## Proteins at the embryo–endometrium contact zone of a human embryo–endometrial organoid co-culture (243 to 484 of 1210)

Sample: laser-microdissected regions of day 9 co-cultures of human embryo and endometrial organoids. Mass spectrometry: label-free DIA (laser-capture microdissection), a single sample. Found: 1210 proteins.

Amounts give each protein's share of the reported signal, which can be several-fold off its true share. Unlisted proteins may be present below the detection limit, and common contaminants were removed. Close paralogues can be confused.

NPEPPS (Puromycin-sensitive aminopeptidase) [P55786]: 0.079%; RPS12 (Small ribosomal subunit protein eS12) [P25398]: 0.079%; VIM (Vimentin) [P08670]: 0.078%; CANX (Calnexin) [P27824]: 0.078%; IGLL5 (Immunoglobulin lambda-like polypeptide 5) [B9A064]: 0.077%; CFB (Complement factor B) [P00751]: 0.077%; RPS25 (Small ribosomal subunit protein eS25) [P62851]: 0.077%; F11R (Junctional adhesion molecule A) [Q9Y624]: 0.077%; ILF2 (Interleukin enhancer-binding factor 2) [Q12905]: 0.077%; PHB1 (Prohibitin 1) [P35232]: 0.075%; TACSTD2 (Tumor-associated calcium signal transducer 2) [P09758]: 0.075%; PDLIM1 (PDZ and LIM domain protein 1) [O00151]: 0.075%; GSR (Glutathione reductase, mitochondrial) [P00390]: 0.075%; RAB6A (Ras-related protein Rab-6A) [P20340]: 0.075%; CTNNA1 (Catenin alpha-1) [P35221]: 0.074%; MYL12B/MYL12A (Myosin regulatory light chain 12B) [O14950]: 0.074%; SPTBN1 (Spectrin beta chain, non-erythrocytic 1) [Q01082]: 0.074%; RARS1 (Arginine--tRNA ligase, cytoplasmic) [P54136]: 0.074%; HSPA9 (Stress-70 protein, mitochondrial) [P38646]: 0.074%; MDH1 (Malate dehydrogenase, cytoplasmic) [P40925]: 0.074%; ETF1 (Eukaryotic peptide chain release factor subunit 1) [P62495]: 0.073%; AGT (Angiotensinogen) [P01019]: 0.073%; LCP1 (Plastin-2) [P13796]: 0.073%; HSPG2 (Basement membrane-specific heparan sulfate proteoglycan core protein) [P98160]: 0.072%; HMGB1P1/HMGB1 (High mobility group protein B1-like 1) [B2RPK0]: 0.072%.
ATP2A2 (Sarcoplasmic/endoplasmic reticulum calcium ATPase 2) [P16615]: 0.072%; HNRNPD (Heterogeneous nuclear ribonucleoprotein D0) [Q14103]: 0.071%; CCT2 (T-complex protein 1 subunit beta) [P78371]: 0.071%; RPS7 (Small ribosomal subunit protein eS7) [P62081]: 0.071%; CLDN6 (Claudin-6) [P56747]: 0.071%; HNRNPL (Heterogeneous nuclear ribonucleoprotein L) [P14866]: 0.071%; AARS1 (Alanine--tRNA ligase, cytoplasmic) [P49588]: 0.071%; RPL28 (Large ribosomal subunit protein eL28) [P46779]: 0.07%; RAB7A (Ras-related protein Rab-7a) [P51149]: 0.07%; PSMD7 (26S proteasome non-ATPase regulatory subunit 7) [P51665]: 0.069%; RPL11 (Large ribosomal subunit protein uL5) [P62913]: 0.069%; PODXL (Podocalyxin) [O00592]: 0.068%; CLIC1 (Chloride intracellular channel protein 1) [O00299]: 0.068%; SPTAN1 (Spectrin alpha chain, non-erythrocytic 1) [Q13813]: 0.067%; EPRS1 (Bifunctional glutamate/proline--tRNA ligase) [P07814]: 0.067%; CDC5L (Cell division cycle 5-like protein) [Q99459]: 0.067%; PSMB4 (Proteasome subunit beta type-4) [P28070]: 0.067%; TGM2 (Protein-glutamine gamma-glutamyltransferase 2) [P21980]: 0.067%; DNM2 (Dynamin-2) [P50570]: 0.066%; ATP1A1 (Sodium/potassium-transporting ATPase subunit alpha-1) [P05023]: 0.066%; ECM1 (Extracellular matrix protein 1) [Q16610]: 0.066%; RPS23 (Small ribosomal subunit protein uS12) [P62266]: 0.066%; GSTO1 (Glutathione S-transferase omega-1) [P78417]: 0.066%; NCCRP1 (F-box only protein 50) [Q6ZVX7]: 0.066%; FTH1 (Ferritin heavy chain) [P02794]: 0.066%.
EIF4A3 (Eukaryotic initiation factor 4A-III) [P38919]: 0.066%; HNRNPM (Heterogeneous nuclear ribonucleoprotein M) [P52272]: 0.066%; FDPS (Farnesyl pyrophosphate synthase) [P14324]: 0.065%; PGAM1 (Phosphoglycerate mutase 1) [P18669]: 0.065%; ARGLU1 (Arginine and glutamate-rich protein 1) [Q9NWB6]: 0.065%; ANXA11 (Annexin A11) [P50995]: 0.065%; ITGA5 (Integrin alpha-5) [P08648]: 0.065%; FBL (rRNA 2'-O-methyltransferase fibrillarin) [P22087]: 0.065%; EIF3E (Eukaryotic translation initiation factor 3 subunit E) [P60228]: 0.064%; ARCN1 (Coatomer subunit delta) [P48444]: 0.064%; PSMA6 (Proteasome subunit alpha type-6) [P60900]: 0.064%; PKP1 (Plakophilin-1) [Q13835]: 0.064%; RPS10 (Small ribosomal subunit protein eS10) [P46783]: 0.064%; CKAP4 (Cytoskeleton-associated protein 4) [Q07065]: 0.064%; YWHAH (14-3-3 protein eta) [Q04917]: 0.063%; ITGB1 (Integrin beta-1) [P05556]: 0.063%; UGP2 (UTP--glucose-1-phosphate uridylyltransferase) [Q16851]: 0.063%; MOGS (Mannosyl-oligosaccharide glucosidase) [Q13724]: 0.063%; RAB5A (Ras-related protein Rab-5A) [P20339]: 0.063%; DHX15 (ATP-dependent RNA helicase DHX15) [O43143]: 0.063%; LGALS1 (Galectin-1) [P09382]: 0.063%; KHSRP (Far upstream element-binding protein 2) [Q92945]: 0.062%; ELAVL1 (ELAV-like protein 1) [Q15717]: 0.062%; PFKL (ATP-dependent 6-phosphofructokinase, liver type) [P17858]: 0.062%; GNB2 (Guanine nucleotide-binding protein G(I)/G(S)/G(T) subunit beta-2) [P62879]: 0.061%.
COL18A1 (Collagen alpha-1(XVIII) chain) [P39060]: 0.061%; CLTA (Clathrin light chain A) [P09496]: 0.061%; SRSF1 (Serine/arginine-rich splicing factor 1) [Q07955]: 0.061%; RPL17 (Large ribosomal subunit protein uL22) [P18621]: 0.061%; ARPC4 (Actin-related protein 2/3 complex subunit 4) [P59998]: 0.061%; TFG (Protein TFG) [Q92734]: 0.061%; TRIM28 (Transcription intermediary factor 1-beta) [Q13263]: 0.06%; ACADVL (Very long-chain specific acyl-CoA dehydrogenase, mitochondrial) [P49748]: 0.06%; XRCC6 (X-ray repair cross-complementing protein 6) [P12956]: 0.06%; PKP2 (Plakophilin-2) [Q99959]: 0.06%; CYB5R3 (NADH-cytochrome b5 reductase 3) [P00387]: 0.06%; PAICS (Bifunctional phosphoribosylaminoimidazole carboxylase/phosphoribosylaminoimidazole succinocarboxamide synthetase) [P22234]: 0.06%; SERBP1 (SERPINE1 mRNA-binding protein 1) [Q8NC51]: 0.06%; OTUB1 (Ubiquitin thioesterase OTUB1) [Q96FW1]: 0.06%; EIF4G1 (Eukaryotic translation initiation factor 4 gamma 1) [Q04637]: 0.059%; RRBP1 (Ribosome-binding protein 1) [Q9P2E9]: 0.059%; PSMC1 (26S proteasome regulatory subunit 4) [P62191]: 0.059%; RCC1 (Regulator of chromosome condensation) [P18754]: 0.059%; ASRGL1 (Isoaspartyl peptidase/L-asparaginase) [Q7L266]: 0.059%; ANP32A (Acidic leucine-rich nuclear phosphoprotein 32 family member A) [P39687]: 0.059%; CAPN1 (Calpain-1 catalytic subunit) [P07384]: 0.058%; POR (NADPH--cytochrome P450 reductase) [P16435]: 0.058%; AGRN (Agrin) [O00468]: 0.058%; HNRNPA3 (Heterogeneous nuclear ribonucleoprotein A3) [P51991]: 0.057%; GDI2 (Rab GDP dissociation inhibitor beta) [P50395]: 0.057%.
LMNB2 (Lamin-B2) [Q03252]: 0.057%; DARS1 (Aspartate--tRNA ligase, cytoplasmic) [P14868]: 0.057%; COPA (Coatomer subunit alpha) [P53621]: 0.057%; DYNC1H1 (Cytoplasmic dynein 1 heavy chain 1) [Q14204]: 0.057%; HSPA4 (Heat shock 70 kDa protein 4) [P34932]: 0.057%; APEX1 (DNA repair nuclease/redox regulator APEX1) [P27695]: 0.057%; TXNDC5 (Thioredoxin domain-containing protein 5) [Q8NBS9]: 0.056%; EFHD2 (EF-hand domain-containing protein D2) [Q96C19]: 0.056%; RPS19 (Small ribosomal subunit protein eS19) [P39019]: 0.056%; PSMD11 (26S proteasome non-ATPase regulatory subunit 11) [O00231]: 0.056%; PSMC4 (26S proteasome regulatory subunit 6B) [P43686]: 0.055%; ACTR3 (Actin-related protein 3) [P61158]: 0.055%; CAPS (Calcyphosin) [Q13938]: 0.055%; PSMB3 (Proteasome subunit beta type-3) [P49720]: 0.055%; CACYBP (Calcyclin-binding protein) [Q9HB71]: 0.054%; AK2 (Adenylate kinase 2, mitochondrial) [P54819]: 0.054%; SSR1 (Translocon-associated protein subunit alpha) [P43307]: 0.054%; KPNB1 (Importin subunit beta-1) [Q14974]: 0.054%; PGD (6-phosphogluconate dehydrogenase, decarboxylating) [P52209]: 0.054%; RPL30 (Large ribosomal subunit protein eL30) [P62888]: 0.054%; RPL18A (Large ribosomal subunit protein eL20) [Q02543]: 0.053%; VPS35 (Vacuolar protein sorting-associated protein 35) [Q96QK1]: 0.053%; PGM1 (Phosphoglucomutase-1) [P36871]: 0.053%; APOE (Apolipoprotein E) [P02649]: 0.053%; HYOU1 (Hypoxia up-regulated protein 1) [Q9Y4L1]: 0.053%.
ACLY (ATP-citrate synthase) [P53396]: 0.053%; HM13 (Signal peptide peptidase) [Q8TCT9]: 0.053%; RAN (GTP-binding nuclear protein Ran) [P62826]: 0.053%; EDC4 (Enhancer of mRNA-decapping protein 4) [Q6P2E9]: 0.053%; UBA1 (Ubiquitin-like modifier-activating enzyme 1) [P22314]: 0.053%; TMED9 (Transmembrane emp24 domain-containing protein 9) [Q9BVK6]: 0.053%; FSCN1 (Fascin) [Q16658]: 0.053%; CD55 (Complement decay-accelerating factor) [P08174]: 0.052%; ILF3 (Interleukin enhancer-binding factor 3) [Q12906]: 0.052%; SNX2 (Sorting nexin-2) [O60749]: 0.052%; POLD1 (DNA polymerase delta catalytic subunit) [P28340]: 0.052%; CCT5 (T-complex protein 1 subunit epsilon) [P48643]: 0.052%; PSMC2 (26S proteasome regulatory subunit 7) [P35998]: 0.052%; STT3A (Dolichyl-diphosphooligosaccharide--protein glycosyltransferase subunit STT3A) [P46977]: 0.051%; SF3B2 (Splicing factor 3B subunit 2) [Q13435]: 0.051%; IARS1 (Isoleucine--tRNA ligase, cytoplasmic) [P41252]: 0.051%; COPG1 (Coatomer subunit gamma-1) [Q9Y678]: 0.051%; SHMT2 (Serine hydroxymethyltransferase, mitochondrial) [P34897]: 0.051%; MUC16 (Mucin-16) [Q8WXI7]: 0.051%; CAPZB (F-actin-capping protein subunit beta) [P47756]: 0.051%; VAPB (Vesicle-associated membrane protein-associated protein B/C) [O95292]: 0.051%; PSMC5 (26S proteasome regulatory subunit 8) [P62195]: 0.051%; HK2 (Hexokinase-2) [P52789]: 0.05%; BLMH (Bleomycin hydrolase) [Q13867]: 0.05%; TXNRD1 (Thioredoxin reductase 1, cytoplasmic) [Q16881]: 0.05%.
JCHAIN (Immunoglobulin J chain) [P01591]: 0.05%; LYZ (Lysozyme C) [P61626]: 0.05%; RAB2A (Ras-related protein Rab-2A) [P61019]: 0.05%; CORO1B (Coronin-1B) [Q9BR76]: 0.05%; CTTN (Src substrate cortactin) [Q14247]: 0.049%; RPL26 (Large ribosomal subunit protein uL24) [P61254]: 0.049%; RUVBL1 (RuvB-like 1) [Q9Y265]: 0.049%; PHB2 (Prohibitin-2) [Q99623]: 0.049%; EEF1B2 (Elongation factor 1-beta) [P24534]: 0.049%; XRCC5 (X-ray repair cross-complementing protein 5) [P13010]: 0.049%; HNRNPH3 (Heterogeneous nuclear ribonucleoprotein H3) [P31942]: 0.049%; AK4 (Adenylate kinase 4, mitochondrial) [P27144]: 0.049%; ERP44 (Endoplasmic reticulum resident protein 44) [Q9BS26]: 0.049%; SF3B1 (Splicing factor 3B subunit 1) [O75533]: 0.048%; PRKDC (DNA-dependent protein kinase catalytic subunit) [P78527]: 0.048%; RPL9 (Large ribosomal subunit protein uL6) [P32969]: 0.048%; LRP2 (Low-density lipoprotein receptor-related protein 2) [P98164]: 0.048%; ANP32B (Acidic leucine-rich nuclear phosphoprotein 32 family member B) [Q92688]: 0.048%; SLC25A1 (Tricarboxylate transport protein, mitochondrial) [P53007]: 0.048%; RPL35 (Large ribosomal subunit protein uL29) [P42766]: 0.048%; RUVBL2 (RuvB-like 2) [Q9Y230]: 0.048%; GFPT1 (Glutamine--fructose-6-phosphate aminotransferase [isomerizing] 1) [Q06210]: 0.048%; CCT7 (T-complex protein 1 subunit eta) [Q99832]: 0.048%; EIF4B (Eukaryotic translation initiation factor 4B) [P23588]: 0.047%; TES (Testin) [Q9UGI8]: 0.047%.
ATP5MG (ATP synthase F(0) complex subunit g, mitochondrial) [O75964]: 0.047%; QPRT (Nicotinate-nucleotide pyrophosphorylase [carboxylating]) [Q15274]: 0.047%; MATR3 (Matrin-3) [P43243]: 0.047%; CTNND1 (Catenin delta-1) [O60716]: 0.046%; SNRPA1 (U2 small nuclear ribonucleoprotein A') [P09661]: 0.046%; MYOF (Myoferlin) [Q9NZM1]: 0.046%; SFPQ (Splicing factor, proline- and glutamine-rich) [P23246]: 0.046%; DDX3X (ATP-dependent RNA helicase DDX3X) [O00571]: 0.046%; RPL10A (Large ribosomal subunit protein uL1) [P62906]: 0.046%; EIF2S3 (Eukaryotic translation initiation factor 2 subunit 3) [P41091]: 0.046%; TLN1 (Talin-1) [Q9Y490]: 0.046%; PSAP (Prosaposin) [P07602]: 0.046%; HSPH1 (Heat shock protein 105 kDa) [Q92598]: 0.046%; PPL (Periplakin) [O60437]: 0.045%; CSE1L (Exportin-2) [P55060]: 0.045%; CLU (Clusterin) [P10909]: 0.045%; RPL21 (Large ribosomal subunit protein eL21) [P46778]: 0.045%; EIF2S1 (Eukaryotic translation initiation factor 2 subunit 1) [P05198]: 0.045%; EIF3A (Eukaryotic translation initiation factor 3 subunit A) [Q14152]: 0.045%; CAPZA1 (F-actin-capping protein subunit alpha-1) [P52907]: 0.045%; RAB14 (Ras-related protein Rab-14) [P61106]: 0.045%; ACTN1 (Alpha-actinin-1) [P12814]: 0.045%; PEBP1 (Phosphatidylethanolamine-binding protein 1) [P30086]: 0.045%; GOT1 (Aspartate aminotransferase, cytoplasmic) [P17174]: 0.044%; TMX1 (Thioredoxin-related transmembrane protein 1) [Q9H3N1]: 0.044%.
CCT4 (T-complex protein 1 subunit delta) [P50991]: 0.044%; MLEC (Malectin) [Q14165]: 0.044%; SFN (14-3-3 protein sigma) [P31947]: 0.044%; PSMD13 (26S proteasome non-ATPase regulatory subunit 13) [Q9UNM6]: 0.043%; ERP29 (Endoplasmic reticulum resident protein 29) [P30040]: 0.043%; AP2B1 (AP-2 complex subunit beta) [P63010]: 0.043%; CAP1 (Adenylyl cyclase-associated protein 1) [Q01518]: 0.043%; DDX21 (Nucleolar RNA helicase 2) [Q9NR30]: 0.043%; SSB (Lupus La protein) [P05455]: 0.043%; NIBAN2 (Protein Niban 2) [Q96TA1]: 0.043%; RPL34 (Large ribosomal subunit protein eL34) [P49207]: 0.043%; ARID3A (AT-rich interactive domain-containing protein 3A) [Q99856]: 0.043%; GOLGA3 (Golgin subfamily A member 3) [Q08378]: 0.043%; TMPO (Lamina-associated polypeptide 2, isoforms beta/gamma) [P42167]: 0.043%; PSMB1 (Proteasome subunit beta type-1) [P20618]: 0.043%; CTSB (Cathepsin B) [P07858]: 0.043%; TOP1 (DNA topoisomerase 1) [P11387]: 0.042%; TMED5 (Transmembrane emp24 domain-containing protein 5) [Q9Y3A6]: 0.042%; DNM1L (Dynamin-1-like protein) [O00429]: 0.042%; UPP1 (Uridine phosphorylase 1) [Q16831]: 0.042%; CP (Ceruloplasmin) [P00450]: 0.042%; NUDC (Nuclear migration protein nudC) [Q9Y266]: 0.042%; P4HA2 (Prolyl 4-hydroxylase subunit alpha-2) [O15460]: 0.042%; H1-0 (Histone H1.0) [P07305]: 0.042%; DYNC1I2 (Cytoplasmic dynein 1 intermediate chain 2) [Q13409]: 0.042%.
TECR (Very-long-chain enoyl-CoA reductase) [Q9NZ01]: 0.042%; ZYX (Zyxin) [Q15942]: 0.042%; RBM39 (RNA-binding protein 39) [Q14498]: 0.042%; TARS1 (Threonine--tRNA ligase 1, cytoplasmic) [P26639]: 0.042%; SRSF9 (Serine/arginine-rich splicing factor 9) [Q13242]: 0.042%; RPS17 (Small ribosomal subunit protein eS17) [P08708]: 0.042%; DCTN2 (Dynactin subunit 2) [Q13561]: 0.042%; BZW2 (eIF5-mimic protein 1) [Q9Y6E2]: 0.042%; DNAJA2 (DnaJ homolog subfamily A member 2) [O60884]: 0.041%; APRT (Adenine phosphoribosyltransferase) [P07741]: 0.041%; NARS1 (Asparagine--tRNA ligase, cytoplasmic) [O43776]: 0.041%; TMEM43 (Transmembrane protein 43) [Q9BTV4]: 0.041%; FUS (RNA-binding protein FUS) [P35637]: 0.041%; SEPTIN9 (Septin-9) [Q9UHD8]: 0.041%; BANF1 (Barrier-to-autointegration factor) [O75531]: 0.041%; S100A8 (Protein S100-A8) [P05109]: 0.041%; DSTN (Destrin) [P60981]: 0.041%.